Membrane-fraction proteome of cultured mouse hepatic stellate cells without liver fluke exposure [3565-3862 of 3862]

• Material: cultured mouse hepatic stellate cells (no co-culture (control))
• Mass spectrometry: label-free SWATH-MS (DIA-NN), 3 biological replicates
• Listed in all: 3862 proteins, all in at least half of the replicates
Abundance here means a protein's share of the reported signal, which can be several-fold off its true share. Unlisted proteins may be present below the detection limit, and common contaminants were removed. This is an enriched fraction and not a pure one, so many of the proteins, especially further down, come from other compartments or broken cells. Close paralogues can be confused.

Histone H1.2 (H1-2) [P15864]: 8.5 ppm; Tyrosine-protein kinase Lyn (Lyn) [P25911]: 8.5 ppm; DNA primase small subunit (Prim1) [P20664]: 8.5 ppm; Inosine triphosphate pyrophosphatase (Itpa) [Q9D892]: 8.5 ppm, seen in 2 of 3; eEF1A lysine and N-terminal methyltransferase (Mettl13) [Q91YR5]: 8.5 ppm; Glutathione S-transferase Mu 2 (Gstm2) [P15626]: 8.4 ppm, seen in 2 of 3; Perilipin-2 (Plin2) [P43883]: 8.4 ppm; Death domain-associated protein 6 (Daxx) [O35613]: 8.4 ppm, seen in 2 of 3; Ribonuclease H2 subunit A (Rnaseh2a) [Q9CWY8]: 8.4 ppm, seen in 2 of 3; Structural maintenance of chromosomes flexible hinge domain-containing protein 1 (Smchd1) [Q6P5D8]: 8.4 ppm; DNA-directed RNA polymerases I and III subunit RPAC2 (Polr1d) [P97304]: 8.4 ppm, seen in 2 of 3; Zinc finger protein 638 (Znf638) [Q61464]: 8.3 ppm; Tyrosine-protein phosphatase non-receptor type 11 (Ptpn11) [P35235]: 8.3 ppm; FERM, RhoGEF and pleckstrin domain protein 2 (Farp2) [D3Z4C0]: 8.3 ppm, seen in 2 of 3; Alpha-ketoglutarate-dependent dioxygenase FTO (Fto) [Q8BGW1]: 8.3 ppm, seen in 2 of 3; La-related protein 4B (Larp4b) [Q6A0A2]: 8.3 ppm; Transient receptor potential cation channel subfamily M member 7 (Trpm7) [Q923J1]: 8.2 ppm; ADP-ribosylation factor-binding protein GGA1 (Gga1) [Q8R0H9]: 8.2 ppm, seen in 2 of 3; Endosialin (Cd248) [Q91V98]: 8.2 ppm, seen in 2 of 3; Twisted gastrulation protein homolog 1 (Twsg1) [Q9EP52]: 8.2 ppm, seen in 2 of 3; Band 4.1-like protein 1 (Epb41l1) [Q9Z2H5]: 8.2 ppm; DnaJ homolog subfamily B member 2 (Dnajb2) [Q9QYI5]: 8.2 ppm; AP-3 complex subunit sigma-1 (Ap3s1) [Q9DCR2]: 8.1 ppm.
transcript=maker-scaffold10x_1075_pilon-augustus-gene-0.40-mRNA-1 [maker-scaffold10x_1075_pilon-augustus-ge]: 8.1 ppm; Ubiquitin carboxyl-terminal hydrolase 46 (Usp46/Usp12) [P62069]: 8.1 ppm; Protein transport protein Sec16A (Sec16a) [E9QAT4]: 8.1 ppm; Uroporphyrinogen decarboxylase (Urod) [P70697]: 8.1 ppm, seen in 2 of 3; Protein pelota homolog (Pelo) [Q80X73]: 8.1 ppm; Distal membrane-arm assembly complex protein 1 (Dmac1) [Q9CQ00]: 8.1 ppm; Methylthioribulose-1-phosphate dehydratase (Apip) [Q9WVQ5]: 8 ppm, seen in 2 of 3; Nucleoredoxin (Nxn) [P97346]: 8 ppm; CCR4-NOT transcription complex subunit 10 (Cnot10) [Q8BH15]: 8 ppm, seen in 2 of 3; Heat shock 70 kDa protein 12A (Hspa12a) [Q8K0U4]: 8 ppm; Glycylpeptide N-tetradecanoyltransferase 2 (Nmt2) [O70311]: 8 ppm; Galactocerebrosidase (Galc) [P54818]: 7.9 ppm; Oxysterol-binding protein-related protein 9 (Osbpl9) [A2A8Z1]: 7.9 ppm; Transforming growth factor beta-1-induced transcript 1 protein (Tgfb1i1) [Q62219]: 7.8 ppm; Conserved oligomeric Golgi complex subunit 5 (Cog5) [Q8C0L8]: 7.8 ppm; Acylphosphatase-1 (Acyp1) [P56376]: 7.8 ppm; Protein YIF1A (Yif1a) [Q91XB7]: 7.8 ppm; SURP and G-patch domain-containing protein 1 (Sugp1) [Q8CH02]: 7.8 ppm; Amyloid beta precursor protein binding family B member 2 (Apbb2) [Q9DBR4]: 7.8 ppm; COMM domain-containing protein 7 (Commd7) [Q8BG94]: 7.8 ppm; Phosphatase and actin regulator 4 (Phactr4) [Q501J7]: 7.8 ppm; Polypeptide N-acetylgalactosaminyltransferase 1 (Galnt1) [O08912]: 7.7 ppm, seen in 2 of 3; CCR4-NOT transcription complex subunit 9 (Cnot9) [Q9JKY0]: 7.7 ppm.
CAAX prenyl protease 2 (Rce1) [P57791]: 7.7 ppm; WD repeat-containing protein 26 (Wdr26) [Q8C6G8]: 7.7 ppm, seen in 2 of 3; Smad nuclear-interacting protein 1 (Snip1) [Q8BIZ6]: 7.7 ppm; Telomerase RNA component interacting RNase (Trir) [Q9D735]: 7.7 ppm; BAG family molecular chaperone regulator 5 (Bag5) [Q8CI32]: 7.6 ppm; Cytosolic Fe-S cluster assembly factor NUBP2 (Nubp2) [Q9R061]: 7.6 ppm; Wings apart-like protein homolog (Wapl) [Q65Z40]: 7.6 ppm; Deubiquitinating protein VCPIP1 (Vcpip1) [Q8CDG3]: 7.6 ppm, seen in 2 of 3; Glutathione S-transferase theta-1 (Gstt1) [Q64471]: 7.6 ppm, seen in 2 of 3; Cullin-2 (Cul2) [Q9D4H8]: 7.6 ppm; Receptor-interacting serine/threonine-protein kinase 3 (Ripk3) [Q9QZL0]: 7.6 ppm; X-ray repair cross-complementing protein 6 (Xrcc6) [P23475]: 7.6 ppm, seen in 2 of 3; Death-associated protein kinase 3 (Dapk3) [O54784]: 7.6 ppm; Cullin-7 (Cul7) [Q8VE73]: 7.6 ppm; Vacuolar protein sorting-associated protein 41 homolog (Vps41) [Q5KU39]: 7.5 ppm, seen in 2 of 3; Hippocalcin-like protein 1 (Hpcal1) [P62748]: 7.5 ppm; Nucleolar protein 8 (Nol8) [Q3UHX0]: 7.5 ppm; Vacuolar protein sorting-associated protein 26C (Vps26c) [O35075]: 7.5 ppm, seen in 2 of 3; Integrin-linked kinase-associated serine/threonine phosphatase 2C (Ilkap) [Q8R0F6]: 7.5 ppm; Serine protease 23 (Prss23) [Q9D6X6]: 7.4 ppm; Rho GTPase-activating protein SYDE1 (Syde1) [Q9DBZ9]: 7.4 ppm; Retinoblastoma-binding protein 5 (Rbbp5) [Q8BX09]: 7.4 ppm; m7GpppX diphosphatase (Dcps) [Q9DAR7]: 7.3 ppm, seen in 2 of 3.
Peptidyl-prolyl cis-trans isomerase NIMA-interacting 1 (Pin1) [Q9QUR7]: 7.2 ppm; Rap1 GTPase-GDP dissociation stimulator 1 (Rap1gds1) [E9Q912]: 7.2 ppm, seen in 2 of 3; Serine/threonine-protein phosphatase 4 regulatory subunit 3A (Ppp4r3a) [Q6P2K6]: 7.2 ppm; Activator of 90 kDa heat shock protein ATPase homolog 2 (Ahsa2) [Q8N9S3]: 7.2 ppm, seen in 2 of 3; Integrator complex subunit 5 (Ints5) [Q8CHT3]: 7.2 ppm; Protein MON2 homolog (Mon2) [Q80TL7]: 7.1 ppm, seen in 2 of 3; AMP deaminase 2 (Ampd2) [Q9DBT5]: 7.1 ppm; RNA-binding protein with multiple splicing (Rbpms) [Q9WVB0]: 7.1 ppm, seen in 2 of 3; Proliferation marker protein Ki-67 (Mki67) [E9PVX6]: 7.1 ppm; Dual specificity mitogen-activated protein kinase kinase 2 (Map2k2) [Q63932]: 7.1 ppm; Clathrin light chain B (Cltb) [Q6IRU5]: 7.1 ppm, seen in 2 of 3; Mannose-1-phosphate guanylyltransferase catalytic subunit beta (Gmppb) [Q8BTZ7]: 7 ppm, seen in 2 of 3; Receptor expression-enhancing protein 3 (Reep3) [Q99KK1]: 7 ppm, seen in 2 of 3; Opioid growth factor receptor (Ogfr) [Q99PG2]: 7 ppm, seen in 2 of 3; Tudor-interacting repair regulator protein (Nudt16l1) [Q8VHN8]: 7 ppm, seen in 2 of 3; DNA polymerase epsilon catalytic subunit A (Pole) [Q9WVF7]: 7 ppm; Molybdenum cofactor biosynthesis protein 1 (Mocs1) [Q5RKZ7]: 6.9 ppm; Glutathione hydrolase 7 (Ggt7) [Q99JP7]: 6.9 ppm; Alanyl-tRNA editing protein Aarsd1 (Aarsd1) [Q3THG9]: 6.9 ppm; Transmembrane protein 237 (Tmem237) [Q3V0J1]: 6.9 ppm; Peptidyl-prolyl cis-trans isomerase FKBP14 (Fkbp14) [P59024]: 6.9 ppm, seen in 2 of 3; DENN domain-containing protein 4C (Dennd4c) [A6H8H2]: 6.9 ppm, seen in 2 of 3; Putative helicase MOV-10 (Mov10) [P23249]: 6.9 ppm.
Bis(monoacylglycero)phosphate synthase CLN5 (Cln5) [Q3UMW8]: 6.9 ppm; Transcriptional regulator protein Pur-beta (Purb) [O35295]: 6.9 ppm; Non-lysosomal glucosylceramidase (Gba2) [Q69ZF3]: 6.8 ppm; NudC domain-containing protein 3 (Nudcd3) [Q8R1N4]: 6.8 ppm, seen in 2 of 3; Solute carrier family 4 (anion exchanger), member 1, adaptor protein (Slc4a1ap) [E9PX68]: 6.8 ppm, seen in 2 of 3; Calpastatin (Cast) [P51125]: 6.8 ppm; (E3-independent) E2 ubiquitin-conjugating enzyme UBE2O (Ube2o) [Q6ZPJ3]: 6.8 ppm, seen in 2 of 3; 1-phosphatidylinositol 4,5-bisphosphate phosphodiesterase delta-3 (Plcd3) [Q8K2J0]: 6.8 ppm; tRNA (34-2'-O)-methyltransferase regulator WDR6 (Wdr6) [Q99ME2]: 6.7 ppm, seen in 2 of 3; Multiple myeloma tumor-associated protein 2 homolog (Mmtag2) [Q99LX5]: 6.7 ppm; Carboxypeptidase Q (Cpq) [Q9WVJ3]: 6.7 ppm; Surfeit locus protein 1 (Surf1) [P09925]: 6.7 ppm; Consortin (Cnst) [Q8CBC4]: 6.7 ppm; Histone acetyltransferase KAT7 (Kat7) [Q5SVQ0]: 6.7 ppm; Transcriptional regulator QRICH1 (Qrich1) [Q3UA37]: 6.7 ppm, seen in 2 of 3; 3'-5' exoribonuclease 1 (Eri1) [Q7TMF2]: 6.7 ppm; transcript=maker-scaffold10x_2003_pilon-snap-gene-0.20-mRNA-1 [maker-scaffold10x_2003_pilon-snap-gene-0]: 6.6 ppm; OTU domain-containing protein 4 (Otud4) [B2RRE7]: 6.6 ppm, seen in 2 of 3; Protein Shroom2 (Shroom2) [A2ALU4]: 6.6 ppm; Kinase D-interacting substrate of 220 kDa (Kidins220) [A0A1Y7VME9]: 6.5 ppm; RWD domain-containing protein 1 (Rwdd1) [Q9CQK7]: 6.5 ppm, seen in 2 of 3; Serine/threonine-protein kinase 16 (Stk16) [O88697]: 6.5 ppm, seen in 2 of 3; Macrophage-capping protein (Capg) [P24452]: 6.5 ppm.
Glutamate--cysteine ligase regulatory subunit (Gclm) [O09172]: 6.5 ppm, seen in 2 of 3; Sister chromatid cohesion protein PDS5 homolog A (Pds5a) [Q6A026]: 6.5 ppm, seen in 2 of 3; Receptor-interacting serine/threonine-protein kinase 1 (Ripk1) [Q60855]: 6.4 ppm, seen in 2 of 3; transcript=maker-scaffold10x_1087_pilon-augustus-gene-0.17-mRNA-1 [maker-scaffold10x_1087_pilon-augustus-ge]: 6.4 ppm, seen in 2 of 3; Inactive glycosyltransferase 25 family member 3 (Cercam) [A3KGW5]: 6.4 ppm, seen in 2 of 3; H1 histone family, member X (H1f10) [Q80ZM5]: 6.4 ppm, seen in 2 of 3; SRSF protein kinase 2 (Srpk2) [O54781]: 6.4 ppm, seen in 2 of 3; TAF15 RNA polymerase II, TATA box binding protein (TBP)-associated factor (Taf15) [Q8BQ46]: 6.3 ppm; Ubiquitin conjugation factor E4 B (Ube4b) [Q9ES00]: 6.3 ppm; Serine/threonine-protein phosphatase 2A 56 kDa regulatory subunit alpha isoform (Ppp2r5a) [Q6PD03]: 6.3 ppm; Serine/threonine-protein phosphatase 4 regulatory subunit 1 (Ppp4r1) [Q8K2V1]: 6.3 ppm, seen in 2 of 3; BPTF-associated chromatin complex component 1 (Bacc1) [Q9DCT6]: 6.2 ppm, seen in 2 of 3; E3 ubiquitin-protein ligase RNF170 (Rnf170) [Q8CBG9]: 6.2 ppm; Ubiquinol-cytochrome c reductase complex assembly factor 5 (Uqcc5) [Q8C1Q6]: 6.1 ppm, seen in 2 of 3; BolA-like protein 2 (Bola2) [Q8BGS2]: 6.1 ppm, seen in 2 of 3; Dynein axonemal assembly factor 5 (Dnaaf5) [B9EJR8]: 6.1 ppm, seen in 2 of 3; Protein phosphatase 1L (Ppm1l) [Q8BHN0]: 6.1 ppm; Tax1-binding protein 3 (Tax1bp3) [Q9DBG9]: 6.1 ppm; Serine/threonine-protein phosphatase 4 regulatory subunit 3B (Ppp4r3b) [Q922R5]: 6.1 ppm, seen in 2 of 3; Peroxisomal membrane protein 11B (Pex11b) [Q9Z210]: 6 ppm, seen in 2 of 3; SUN domain-containing protein 2 (Sun2) [Q8BJS4]: 6 ppm; Dynactin subunit 5 (Dctn5) [Q9QZB9]: 6 ppm; Cytospin-A (Specc1l) [Q2KN98]: 6 ppm.
Syntaxin-16 (Stx16) [Q8BVI5]: 6 ppm; BRCA2 and CDKN1A-interacting protein (Bccip) [Q9CWI3]: 5.9 ppm, seen in 2 of 3; NADH dehydrogenase [ubiquinone] 1 beta subcomplex subunit 1 (Ndufb1) [P0DN34]: 5.9 ppm; Nuclear receptor-binding protein (Nrbp1) [Q99J45]: 5.9 ppm; Protein diaphanous homolog 1 (Diaph1) [O08808]: 5.8 ppm; 5-taurinomethyluridine-[tRNA] synthase subunit MTO1, mitochondrial (Mto1) [Q923Z3]: 5.8 ppm, seen in 2 of 3; Epsin-1 (Epn1) [Q80VP1]: 5.8 ppm, seen in 2 of 3; DISP complex protein LRCH3 (Lrch3) [Q8BVU0]: 5.8 ppm; Ribosomal protein S6 kinase alpha-4 (Rps6ka4) [Q9Z2B9]: 5.8 ppm, seen in 2 of 3; ATP synthase subunit s, mitochondrial (Dmac2l) [Q9CRA7]: 5.8 ppm; Serine/threonine-protein kinase TAO1 (Taok1) [Q5F2E8]: 5.8 ppm; Collagen alpha-1(XII) chain (Col12a1) [Q60847]: 5.8 ppm; BRISC and BRCA1-A complex member 2 (Babam2) [Q8K3W0]: 5.8 ppm, seen in 2 of 3; Melanoma-associated antigen D1 (Maged1) [Q9QYH6]: 5.7 ppm, seen in 2 of 3; CDK-activating kinase assembly factor MAT1 (Mnat1) [P51949]: 5.7 ppm; Filamin A-interacting protein 1-like (Filip1l) [Q6P6L0]: 5.7 ppm; HIG1 domain family member 1A, mitochondrial (Higd1a) [Q9JLR9]: 5.7 ppm; Protein SDA1 homolog (Sdad1) [Q80UZ2]: 5.7 ppm, seen in 2 of 3; Nuclear distribution protein nudE-like 1 (Ndel1) [Q9ERR1]: 5.7 ppm; General transcription and DNA repair factor IIH helicase subunit XPD (Ercc2) [O08811]: 5.7 ppm; Target of EGR1 protein 1 (Toe1) [Q9D2E2]: 5.6 ppm; NGFI-A-binding protein 2 (Nab2) [Q61127]: 5.6 ppm, seen in 2 of 3; Lysosomal Pro-X carboxypeptidase (Prcp) [Q7TMR0]: 5.6 ppm, seen in 2 of 3.
Pyrroline-5-carboxylate reductase 3 (Pycr3) [Q9DCC4]: 5.5 ppm, seen in 2 of 3; General transcription factor IIE subunit 1 (Gtf2e1) [Q9D0D5]: 5.5 ppm; Phosphatidylinositol 4-kinase type 2-beta (Pi4k2b) [Q8CBQ5]: 5.5 ppm, seen in 2 of 3; RNA-binding protein 12B-B (Rbm12b2/Rbm12b1) [Q66JV4]: 5.5 ppm, seen in 2 of 3; Tetraspanin-7 (Tspan7) [Q62283]: 5.5 ppm; Acylamino-acid-releasing enzyme (Apeh) [Q8R146]: 5.5 ppm, seen in 2 of 3; Proline-rich AKT1 substrate 1 (Akt1s1) [Q9D1F4]: 5.5 ppm, seen in 2 of 3; Serine/threonine-protein phosphatase 1 regulatory subunit 10 (Ppp1r10) [Q80W00]: 5.4 ppm; WASH complex subunit 2 (Washc2) [Q6PGL7]: 5.4 ppm; UPF0598 protein C8orf82 homolog (Q8VE95): 5.4 ppm; Astrocytic phosphoprotein PEA-15 (Pea15) [Q62048]: 5.4 ppm, seen in 2 of 3; Protein arginine N-methyltransferase 3 (Prmt3) [Q922H1]: 5.3 ppm, seen in 2 of 3; CLIP-associating protein 1 (Clasp1) [Q80TV8]: 5.3 ppm, seen in 2 of 3; Membrane-associated tyrosine- and threonine-specific cdc2-inhibitory kinase (Pkmyt1) [Q9ESG9]: 5.3 ppm; Vacuolar-sorting protein SNF8 (Snf8) [Q9CZ28]: 5.3 ppm, seen in 2 of 3; DNA repair protein XRCC1 (Xrcc1) [Q60596]: 5.3 ppm; Filamin-binding LIM protein 1 (Fblim1) [Q71FD7]: 5.3 ppm, seen in 2 of 3; Phosphorylated adapter RNA export protein (Phax) [Q9JJT9]: 5.3 ppm; Smoothelin (Smtn) [Q921U8]: 5.3 ppm; Selenide, water dikinase 1 (Sephs1) [Q8BH69]: 5.2 ppm; tRNA (adenine(58)-N(1))-methyltransferase non-catalytic subunit TRM6 (Trmt6) [Q8CE96]: 5.2 ppm, seen in 2 of 3; Protein misato homolog 1 (Msto1) [Q2YDW2]: 5.2 ppm, seen in 2 of 3; COX assembly mitochondrial protein homolog (Cmc1) [Q9CPZ8]: 5.2 ppm, seen in 2 of 3.
High mobility group protein HMGI-C (Hmga2) [P52927]: 5.2 ppm; Nucleolus and neural progenitor protein (Nepro) [Q8R2U2]: 5.1 ppm; Dual specificity protein phosphatase 3 (Dusp3) [Q9D7X3]: 5.1 ppm, seen in 2 of 3; Zinc finger protein 593 (Znf593) [Q9DB42]: 5.1 ppm; Interferon-activable protein 211 (Ifi211/Ifi204) [P0DOV1]: 5.1 ppm, seen in 2 of 3; Serine/threonine-protein phosphatase 2A activator (Ptpa) [P58389]: 5.1 ppm, seen in 2 of 3; Plexin domain-containing protein 2 (Plxdc2) [Q9DC11]: 5.1 ppm; Serine/threonine-protein kinase VRK2 (Vrk2) [Q8BN21]: 5 ppm, seen in 2 of 3; Signal transducer and activator of transcription 1 (Stat1) [P42225]: 5 ppm, seen in 2 of 3; S1 RNA-binding domain-containing protein 1 (Srbd1) [Q497V5]: 5 ppm, seen in 2 of 3; Protein LTV1 homolog (Ltv1) [Q6NSQ7]: 5 ppm, seen in 2 of 3; NAD(P)H oxidoreductase RTN4IP1, mitochondrial (Rtn4ip1) [Q924D0]: 5 ppm, seen in 2 of 3; Leucine-rich repeat-containing protein 57 (Lrrc57) [Q9D1G5]: 5 ppm; Tumor protein D52 (Tpd52) [Q62393]: 5 ppm, seen in 2 of 3; RUN and FYVE domain-containing protein 1 (Rufy1) [Q8BIJ7]: 4.9 ppm; Signal recognition particle 19 kDa protein (Srp19) [G5E8T3]: 4.9 ppm; RWD domain-containing protein 4 (Rwdd4) [Q9CPR1]: 4.9 ppm, seen in 2 of 3; Protein transport protein Sec61 subunit alpha isoform 2 (Sec61a2) [Q9JLR1]: 4.9 ppm, seen in 2 of 3; Septin-10 (Septin10) [Q8C650]: 4.8 ppm, seen in 2 of 3; Barrier-to-autointegration factor (Banf1) [O54962]: 4.8 ppm; Phospholipid-transporting ATPase 11C (Atp11c) [Q9QZW0]: 4.8 ppm, seen in 2 of 3; Transformation/transcription domain-associated protein (Trrap) [Q80YV3]: 4.7 ppm, seen in 2 of 3; Transmembrane protein 245 (Tmem245) [B1AZA5]: 4.7 ppm.
Protein diaphanous homolog 3 (Diaph3) [Q9Z207]: 4.7 ppm, seen in 2 of 3; HAUS augmin-like complex, subunit 6 (Haus6) [Q6NV99]: 4.6 ppm, seen in 2 of 3; DDB1- and CUL4-associated factor 1 (Dcaf1) [Q80TR8]: 4.6 ppm, seen in 2 of 3; SLIT-ROBO Rho GTPase-activating protein 2 (Srgap2) [Q91Z67]: 4.6 ppm, seen in 2 of 3; Spliceosome-associated protein CWC27 homolog (Cwc27) [Q3TKY6]: 4.6 ppm, seen in 2 of 3; Histone chaperone ASF1B (Asf1b) [Q9DAP7]: 4.5 ppm; R86 (Serpinb9b) [Q9DAV6]: 4.5 ppm, seen in 2 of 3; Tripartite motif-containing protein 3 (Trim3) [Q9R1R2]: 4.5 ppm, seen in 2 of 3; Pleckstrin homology domain-containing family H member 3 (Plekhh3) [Q8VCE9]: 4.5 ppm, seen in 2 of 3; Golgi-associated PDZ and coiled-coil motif-containing protein (Gopc) [Q8BH60]: 4.4 ppm, seen in 2 of 3; Ubiquitin-conjugating enzyme E2 R2 (Ube2r2) [Q6ZWZ2]: 4.4 ppm, seen in 2 of 3; NEDD8-activating enzyme E1 regulatory subunit (Nae1) [Q8VBW6]: 4.4 ppm, seen in 2 of 3; Condensin-2 complex subunit H2 (Ncaph2) [Q8BSP2]: 4.4 ppm; Cullin-4A (Cul4a) [Q3TCH7]: 4.4 ppm, seen in 2 of 3; Succinate-semialdehyde dehydrogenase, mitochondrial (Aldh5a1) [Q8BWF0]: 4.4 ppm, seen in 2 of 3; STING ER exit protein (Steep1) [Q8VDP2]: 4.4 ppm, seen in 2 of 3; Protein 4.1 (Epb41) [P48193]: 4.4 ppm; Probable E3 ubiquitin-protein ligase HERC4 (Herc4) [Q6PAV2]: 4.3 ppm, seen in 2 of 3; Endonuclease G, mitochondrial (Endog) [O08600]: 4.3 ppm, seen in 2 of 3; Coilin (Coil) [Q5SU73]: 4.3 ppm; Ribosome quality control complex subunit NEMF (Nemf) [Q8CCP0]: 4.2 ppm, seen in 2 of 3; Plakophilin-2 (Pkp2) [Q9CQ73]: 4.2 ppm, seen in 2 of 3; Conserved oligomeric Golgi complex subunit 2 (Cog2) [Q921L5]: 4.2 ppm, seen in 2 of 3.
Vinexin (Sorbs3) [Q9R1Z8]: 4.2 ppm, seen in 2 of 3; Peptidyl-prolyl cis-trans isomerase NIMA-interacting 4 (Pin4) [Q9CWW6]: 4.1 ppm; Tumor suppressor ARF (Cdkn2a) [Q64364]: 4.1 ppm; Negative elongation factor B (Nelfb) [Q8C4Y3]: 4.1 ppm; AP2-associated protein kinase 1 (Aak1) [Q3UHJ0]: 4.1 ppm, seen in 2 of 3; Phospholipase D2 (Pld2) [P97813]: 4 ppm; Peflin (Pef1) [Q8BFY6]: 4 ppm, seen in 2 of 3; Monoacylglycerol lipase ABHD6 (Abhd6) [Q8R2Y0]: 3.9 ppm; FK506-binding protein 15 (Fkbp15) [Q6P9Q6]: 3.9 ppm; Platelet-activating factor acetylhydrolase IB subunit alpha1 (Pafah1b3) [Q61205]: 3.9 ppm, seen in 2 of 3; RNA-binding motif protein, X-linked 2 (Rbmx2) [Q8R0F5]: 3.9 ppm, seen in 2 of 3; Small ribosomal subunit protein uS12m (Mrps12) [O35680]: 3.8 ppm; Unconventional myosin-VIIa (Myo7a) [P97479]: 3.8 ppm, seen in 2 of 3; Leucine-rich repeat protein SHOC-2 (Shoc2) [O88520]: 3.8 ppm; WD repeat-containing protein 81 (Wdr81) [Q5ND34]: 3.7 ppm, seen in 2 of 3; tRNA (guanine(26)-N(2))-dimethyltransferase (Trmt1) [Q3TX08]: 3.7 ppm, seen in 2 of 3; Disks large-associated protein 5 (Dlgap5) [Q8K4R9]: 3.7 ppm, seen in 2 of 3; Glucose-induced degradation protein 8 homolog (Gid8) [Q9D7M1]: 3.6 ppm, seen in 2 of 3; NEDD4 family-interacting protein 2 (Ndfip2) [Q91ZP6]: 3.6 ppm; Jupiter microtubule associated homolog 1 (Jpt1) [P97825]: 3.6 ppm, seen in 2 of 3; Protein phosphatase methylesterase 1 (Ppme1) [Q8BVQ5]: 3.5 ppm, seen in 2 of 3; Zinc finger protein ZPR1 (Zpr1) [Q62384]: 3.5 ppm, seen in 2 of 3; Maestro heat-like repeat-containing protein family member 1 (Mroh1) [E0CZ22]: 3.4 ppm.
Peroxidasin homolog (Pxdn) [Q3UQ28]: 3.4 ppm, seen in 2 of 3; Sister chromatid cohesion protein PDS5 homolog B (Pds5b) [Q4VA53]: 3.4 ppm, seen in 2 of 3; Histone lysine acetyltransferase CREBBP (Crebbp) [P45481]: 3.3 ppm, seen in 2 of 3; Serine/threonine-protein phosphatase 2A 65 kDa regulatory subunit A beta isoform (Ppp2r1b) [Q7TNP2]: 3.3 ppm, seen in 2 of 3; Chromosome transmission fidelity protein 18 homolog (Chtf18) [Q8BIW9]: 3.3 ppm, seen in 2 of 3; Leukocyte elastase inhibitor (Serpinb9) [O08797]: 3.2 ppm, seen in 2 of 3; G2/mitotic-specific cyclin-B1 (Ccnb1) [P24860]: 3.2 ppm; Inner centromere protein (Incenp) [Q9WU62]: 3.2 ppm, seen in 2 of 3; Serine/threonine-protein phosphatase 6 catalytic subunit (Ppp6c) [Q9CQR6]: 3.2 ppm, seen in 2 of 3; General transcription factor IIF subunit 2 (Gtf2f2) [Q8R0A0]: 3.1 ppm; NHL repeat-containing protein 3 (Nhlrc3) [Q8CCH2]: 3 ppm, seen in 2 of 3; Mixed lineage kinase domain-like protein (Mlkl) [Q9D2Y4]: 3 ppm, seen in 2 of 3; N-acetylgalactosamine-6-sulfatase (Galns) [Q571E4]: 3 ppm, seen in 2 of 3; Exocyst complex component 1 (Exoc1) [Q8R3S6]: 3 ppm, seen in 2 of 3; ADP-ribosylation factor-related protein 1 (Arfrp1) [Q8BXL7]: 3 ppm; EMILIN-1 (Emilin1) [Q99K41]: 3 ppm, seen in 2 of 3; NAD-dependent protein deacylase sirtuin-5, mitochondrial (Sirt5) [Q8K2C6]: 3 ppm, seen in 2 of 3; Serine/threonine-protein kinase MARK2 (Mark2) [Q05512]: 3 ppm; Diacylglycerol kinase epsilon (Dgke) [Q9R1C6]: 3 ppm, seen in 2 of 3; CTP synthase 2 (Ctps2) [P70303]: 2.9 ppm, seen in 2 of 3; Kelch domain-containing protein 4 (Klhdc4) [Q921I2]: 2.9 ppm, seen in 2 of 3; Probable inactive tRNA-specific adenosine deaminase-like protein 3 (Adat3) [Q6PAT0]: 2.9 ppm, seen in 2 of 3; Arginine/serine-rich protein PNISR (Pnisr) [A2AJT4]: 2.9 ppm, seen in 2 of 3.
Queuine tRNA-ribosyltransferase catalytic subunit 1 (Qtrt1) [Q9JMA2]: 2.7 ppm, seen in 2 of 3; Ubiquitin-like modifier-activating enzyme ATG7 (Atg7) [Q9D906]: 2.7 ppm, seen in 2 of 3; Zinc finger protein 830 (Znf830) [Q8R1N0]: 2.7 ppm; RNA polymerase II subunit A C-terminal domain phosphatase (Ctdp1) [Q7TSG2]: 2.6 ppm, seen in 2 of 3; Eukaryotic translation initiation factor 1A, X-chromosomal (Eif1ax) [Q8BMJ3]: 2.6 ppm, seen in 2 of 3; SHC-transforming protein 1 (Shc1) [P98083]: 2.4 ppm; Histone H2A type 2-B (H2ac21) [Q64522]: 2.4 ppm, seen in 2 of 3; Nuclear inhibitor of protein phosphatase 1 (Ppp1r8) [Q8R3G1]: 2.3 ppm; Caspase-3 (Casp3) [P70677]: 2.3 ppm, seen in 2 of 3; Sorting nexin-8 (Snx8) [Q8CFD4]: 2.3 ppm, seen in 2 of 3; Steroid receptor RNA activator 1 (Sra1) [Q80VJ2]: 2.1 ppm, seen in 2 of 3; Kinetochore-associated protein 1 (Kntc1) [Q8C3Y4]: 2.1 ppm, seen in 2 of 3; Required for excision 1-B domain-containing protein (Rex1bd) [Q9CYZ6]: 2 ppm, seen in 2 of 3; Protein NEDD1 (Nedd1) [P33215]: 2 ppm, seen in 2 of 3; Lysyl oxidase homolog 1 (Loxl1) [P97873]: 1.9 ppm, seen in 2 of 3; Mediator of RNA polymerase II transcription subunit 24 (Med24) [Q99K74]: 1.9 ppm, seen in 2 of 3; WD repeat-containing protein 62 (Wdr62) [Q3U3T8]: 1.6 ppm, seen in 2 of 3; 3-phosphoinositide-dependent protein kinase 1 (Pdpk1) [Q9Z2A0]: 1.3 ppm, seen in 2 of 3; Regulator of G-protein signaling 10 (Rgs10) [Q9CQE5]: 1.3 ppm, seen in 2 of 3; Dol-P-Man:Man(5)GlcNAc(2)-PP-Dol alpha-1,3-mannosyltransferase (Alg3) [Q8K2A8]: 1.3 ppm, seen in 2 of 3; Synapse-associated protein 1 (Syap1) [Q9D5V6]: 0.37 ppm, seen in 2 of 3; Non-histone chromosomal protein HMG-14 (Hmgn1) [P18608]: 0.15 ppm, seen in 2 of 3.